Homo sapiens B4GALT3 – Beta-1,4-galactosyltransferase 3 [O60512]

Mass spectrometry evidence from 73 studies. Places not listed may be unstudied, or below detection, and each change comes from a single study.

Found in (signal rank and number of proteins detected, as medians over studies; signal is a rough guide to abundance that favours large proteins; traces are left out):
pancreatic islets	#2600 of 6900 (1 study)
transplanted colon organoids	#2800 of 6700 (1 study)
colon goblet cells	#3000 of 6800 (1 study)
AMO-1 cells	#2700 of 5300 (1 study)
colon organoids	#3400 of 7500 (1 study)
pancreas	#3400 of 6200 (1 study)
cultured cancer cells	#4200 of 8300 (1 study)
Merkel cell carcinoma xenograft tumor (Homo sapiens with Mus musculus)	#4700 of 11000 (1 study)
22Rv1 cells	#3900 of 6600 (2 studies, 3600 to 4100)
NCI-H929 cells	#4500 of 8500 (1 study)
lymphoma cell lines	#4600 of 9100 (1 study)
K562 cells	#4300 of 7800 (4 studies, 2500 to 5400)
NCI-H660 cells	#4800 of 9500 (1 study)
THP-1 cells	#3600 of 5300 (2 studies, 2900 to 4300)
MM.1S cells	#3600 of 5400 (5 studies, 1800 to 5500)
SCaBER cells	#3700 of 5400 (1 study)
mesenchymal stem cells	#4300 of 6800 (1 study)
LPS141 cells	#4700 of 8200 (1 study)
CD4+ T cells	#4600 of 7700 (1 study)
prostate cancer cells	#5200 of 9600 (1 study)
LNCaP cells	#5000 of 8800 (1 study)
H460 cells	#4300 of 6500 (1 study)
Ramos cells	#4400 of 6600 (1 study)
TT cells	#5000 of 8100 (1 study)
cancer cell lines	#4900 of 7300 (1 study)
PC-3 cells	#5400 of 9000 (1 study)
MCF7 and T47D cells	#4900 of 7400 (1 study)
NCI-H2030 cells	#5100 of 7900 (1 study)
HEK293 cells	#5400 of 8500 (2 studies, 4800 to 6000)
SK-N-BE(2) cells	#5100 of 7600 (1 study)
HCT116 cells	#6300 of 11000 (1 study)
NCI-H1975 cells	#5400 of 7900 (1 study)
HEK293T cells	#6000 of 9600 (3 studies, 4700 to 6600)
induced pluripotent stem cells	#5600 of 8000 (1 study)
SK-MEL-147 cells	#5600 of 8000 (1 study)
OPM-2 cells	#5600 of 8100 (1 study)
COR-L24 cells	#5800 of 8500 (1 study)
HT-1080 cells	#6000 of 8900 (1 study)
SK-MEL-28 cells	#6900 of 11000 (1 study)
MDA-MB-468 cells	#7100 of 11000 (1 study)
Huh7 cells	#7200 of 11000 (1 study)

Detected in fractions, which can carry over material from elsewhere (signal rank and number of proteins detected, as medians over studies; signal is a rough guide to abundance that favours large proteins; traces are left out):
RPMI 8226 cells, cell surface	#570 of 2400 (1 study)
AMO-1 cells, cell surface	#790 of 2700 (2 studies, 620 to 960)

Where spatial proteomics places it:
golgi apparatus	liver, HEK293 cells, SGBS adipocytes
Golgi apparatus, including endosome and lysosome	HCC827 cells, MCF7 cells

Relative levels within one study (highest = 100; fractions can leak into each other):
HCC1187 cells 100, HCC1954 cells 72, HCC1569 cells 70, HCC70 cells 63, down to MCF7 cells 37
HCC2157 cells 100, MDA-MB-453 cells 86, HCC1937 cells 75, HCC1599 cells 65, down to MDA-MB-231 cells 39

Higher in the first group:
term vs second trimester gestation — extracellular vesicles isolated from human amniotic fluid — 1.7-fold (n=6)
cortical organoids (IDMA medium) vs undifferentiated iPSCs — 10-week cortical organoids differentiated from human induced pluripotent stem cells vs human induced pluripotent stem cells (UCLiOO017-A-1 line) — quantified only in IDMA organoid (n=3)
CB093 (24 h) vs DMSO — human HCT-116 colon cancer cells — 2.5-fold (n=4)
RSL3 vs vehicle (DMSO) — human HT-1080 fibrosarcoma cells — 1.4-fold (n=3)
day 17 of differentiation vs day 0 iPSCs — human Ff-I01 iPSCs differentiated into hepatocyte-like cells in 2D culture — 4.3-fold (n=2)
ATP6V1E1 knockdown vs non-targeting control — lysosomes isolated by Lyso-IP from human K562 CRISPRi cells (total lysosomal extract) — 1.6-fold (n=3)
compound T (48 h) vs DMSO — human LNCaP cells — 1.6-fold (n=3)
CL1-5 cell line vs CL1-0 cell line — membrane proteins from human lung adenocarcinoma cell lines — 2.6-fold (n=3)
FGF2 (24 h) vs control — human MCF-7 breast cancer cells — 1.7-fold (n=3)
doxycycline-induced CDS2 knockout vs DMSO vehicle — human OMM2.5 uveal melanoma cells expressing Cas9 with a doxycycline-inducible CDS2 sgRNA — 1.5-fold (n=3)
retinoic acid (7 days) vs vehicle — human SH-SY5Y neuroblastoma cells — quantified only in RA 7 d (n=3)
day 90 vs day 60 — intact dorsal forebrain-enriched telencephalic organoids grown from human H9 embryonic stem cells — 1.3-fold (n=3)
TBXT-inhibiting DARPin D4 vs control DARPin E3_5, both with IGFBP3 knockout — human UM-Chor1 chordoma cells expressing Cas9 — 4.5-fold (n=3)

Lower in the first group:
SARS-CoV-2 infection (24 h) vs mock — human Calu-3 cells — 1.5-fold (n=3)
chronic heat stress 39 °C for 1 day vs 37 °C, Hsp90α knockout — human HEK293T cells — 1.6-fold (n=3)
chronic heat stress 39 °C for 1 day vs 37 °C, Hsp90β knockout — human HEK293T cells — 1.6-fold (n=3)
miR-34a vs negative control siRNA — human HEK293T cells — 1.4-fold (n=5)
Inflachromene (5 days) vs untreated — proliferative early-passage human IMR90 lung fibroblasts — 1.7-fold (n=3)
serum starvation (0.01% FBS, 1 day) vs complete medium — proliferative early-passage human IMR90 lung fibroblasts — 1.7-fold (n=3)
day 4 vs day 0 of neuronal differentiation — H9 human embryonic stem cells differentiating into induced neurons by NGN2 induction — 1.3-fold (n=2)
day 6 vs day 0 of neuronal differentiation — H9 human embryonic stem cells differentiating into induced neurons by NGN2 induction — 1.4-fold (n=2)
day 12 vs day 0 of neuronal differentiation — H9 human embryonic stem cells differentiating into induced neurons by NGN2 induction — 1.5-fold (n=2)
day 14 of neuronal differentiation vs undifferentiated iPSCs — human KOLF2.1J iPSCs differentiated into neurons in culture — 1.8-fold (n=5)
long-term estrogen-deprived (LTED) vs parental, both serum-starved and unstimulated — human MCF7 breast cancer cells — 1.9-fold (n=3)
palbociclib (7 days) vs DMSO — serum-free culture medium of human MDA-MB-231 breast cancer cells — 1.7-fold (n=3)
ALKAL2 with lorlatinib vs ALKAL2 alone, 24 h — human NB1 neuroblastoma cells — 1.5-fold (n=2)
MVA infection with cytosine arabinoside (12 h) vs mock-infected (12 h) — PMA-differentiated human THP-1 macrophages — 1.5-fold (n=2)

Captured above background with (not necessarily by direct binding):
StcE E447D pull-down vs unenriched lysate — StcE E447D mucin pull-downs from human Capan-2 pancreatic cancer cell lysate vs human Capan-2 pancreatic cancer cell lysate — 16-fold (n=3)
biotinylated glycoproteins vs non-biotinylated background, parental cells — culture medium of human 293T cells — quantified only in PAR secretome (n=4)
with hydroxylamine vs without hydroxylamine — acyl-biotin exchange pull-downs from human HEK293T cells — quantified only in with hydroxylamine (n=2)
Ac4GalNAz-labelled pull-down vs vehicle (DMSO) pull-down — streptavidin pull-downs of newly synthesized extracellular matrix proteins from human NCI-H358 lung carcinoma cells grown in decellularized rat lung scaffolds — quantified only in scaffold Ac4GalNAz (n=3)

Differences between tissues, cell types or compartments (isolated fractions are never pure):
late vs early endosomes, infected without amphotericin B — Homo sapiens A549 cells — 1.8-fold lower (n=3)
membrane/organelle fraction vs cytosol, resting cells — Homo sapiens CD4+ T cells — 3.3-fold higher (n=3)